Title: YDR341C (Arginine--tRNA ligase, cytoplasmic), Saccharomyces cerevisiae

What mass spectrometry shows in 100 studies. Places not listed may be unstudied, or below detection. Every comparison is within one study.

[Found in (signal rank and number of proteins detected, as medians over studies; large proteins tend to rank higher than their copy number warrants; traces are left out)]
- cultured cells  rank 220 of 2900 (90 studies, middle half 170 to 290)
- meiotic cells  rank 370 of 2600 (1 study)
- yeast bread (Triticum aestivum with Saccharomyces cerevisiae)  rank 270 of 1400 (1 study)
- colonies  rank 560 of 2500 (1 study)

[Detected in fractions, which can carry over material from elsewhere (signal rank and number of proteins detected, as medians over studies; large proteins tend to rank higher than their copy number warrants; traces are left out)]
- cultured cells, soluble fraction  rank 160 of 2200 (4 studies, 110 to 230)
- cultured cells, chromatin  rank 250 of 4300 (2 studies, 190 to 320)
- cultured cells, cytosol  rank 220 of 2600 (1 study)
- cultured cells, insoluble fraction  rank 310 of 3000 (2 studies, 250 to 370)
- cultured cells, monosome fraction F1  rank 200 of 1000 (1 study)
- cultured cells, polysome fraction F3  rank 200 of 840 (1 study)
- cultured cells, polysome fraction F2 (disomes)  rank 210 of 920 (1 study)
- cultured cells, polysome fraction F4  rank 220 of 810 (1 study)
- cultured cells, ribosomes  rank 410 of 1900 (1 study)
- cultured cells, 24,000 g pellet  rank 630 of 3400 (1 study)
- cultured cells, 12,000 g pellet  rank 680 of 3600 (1 study)
- cultured cells, 3,000 g pellet  rank 800 of 3900 (1 study)
- cultured cells, nucleus  rank 750 of 3300 (1 study)
- cultured cells, 1,000 g pellet  rank 840 of 3900 (1 study)
- cultured cells, 6,000 g pellet  rank 860 of 4000 (1 study)
- cultured cells, mitochondria  rank 1100 of 4100 (1 study)

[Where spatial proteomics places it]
- cytosol  yeast cells

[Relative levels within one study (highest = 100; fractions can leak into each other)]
- fractions of cultured cells: whole 100, crude membranes 15, carbonate-washed membranes 10, ER membranes, Rtn1 immunoisolation 10
- fractions of cultured cells: 100 kDa filter retentate 100, 50 kDa filter retentate 78, 30 kDa filter retentate 29
- fractions of cultured cells: cytosol 100, 3,000 g pellet 24, 1,000 g pellet 21, 12,000 g pellet 19, down to 78,000 g pellet 7

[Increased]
- Saccharomyces cerevisiae bioethanol strain Ethanol Red grown in anaerobic glucose-limited chemostats | 12 °C vs 30 °C | 2.2x (n=3)
- chromatin fraction of alpha-factor G1-arrested Saccharomyces cerevisiae cells | Zeocin vs untreated, in wild-type cells | 1.3x (n=3)
- Saccharomyces cerevisiae cells | Hsf1 depletion with Msn2/Msn4 deletion vs wild type, at 37 °C for 60 min | 1.6x (n=3)
- clarified lysate of Saccharomyces cerevisiae BY4742 cells from log-phase culture | desiccated and rehydrated soluble fraction vs total lysate | 1.7x (n=3)

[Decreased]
- wild-type Saccharomyces cerevisiae cells grown in SCD medium | tunicamycin (4 h) vs untreated | 1.5x (n=4)
- Saccharomyces cerevisiae cells | 37 °C for 60 min vs 25 °C, wild type | 1.7x (n=3)
- sucrose gradient fractions of formaldehyde-crosslinked cytoplasmic extracts from Saccharomyces cerevisiae BY4741 cells | 10 mM 3-AT (15 min) vs untreated, monosome fraction | 1.6x (n=4)

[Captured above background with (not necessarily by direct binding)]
- anti-GFP pull-downs from phosphate-starved (8 h) Saccharomyces cerevisiae cells | Atg1-3GFP pull-down vs GFP alone | quantified only in Atg1-GFP (n=4)

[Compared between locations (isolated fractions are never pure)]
- high-speed sedimentation fractions of cross-linked lysate of Saccharomyces cerevisiae cells expressing Myc-tagged Tpk3 | pellet vs supernatant fraction, unstressed | 44x lower (n=3)
- Saccharomyces cerevisiae cells expressing Elo3 bait grown in SCD complete medium | Elo3-isolated ER membranes vs whole cell lysate | 4x lower (n=3)
- Saccharomyces cerevisiae cells expressing Rtn1 bait grown in SCD complete medium | Rtn1-isolated ER membranes vs whole cell lysate | 5.4x lower (n=3)

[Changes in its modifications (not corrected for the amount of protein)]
- S15 phosphorylation (Q05506): Saccharomyces cerevisiae cells grown in SD medium | 8 days of starvation vs exponential growth, both untreated | 2.8x lower (n=3)
- S15 phosphorylation (Q05506): Saccharomyces cerevisiae cells grown in SD medium | heat shock vs exponential growth, both untreated | quantified only in exponential untreated (n=3)